ZNF281 – Uncharacterized protein, Sus scrofa

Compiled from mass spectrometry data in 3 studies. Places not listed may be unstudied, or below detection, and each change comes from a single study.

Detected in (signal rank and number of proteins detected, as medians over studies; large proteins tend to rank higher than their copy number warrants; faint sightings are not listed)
- liver: #2800 of 5600 (1 study)
- granulosa cells: #2700 of 4300 (1 study)
- pancreatic ductal organoids: #5100 of 8300 (1 study)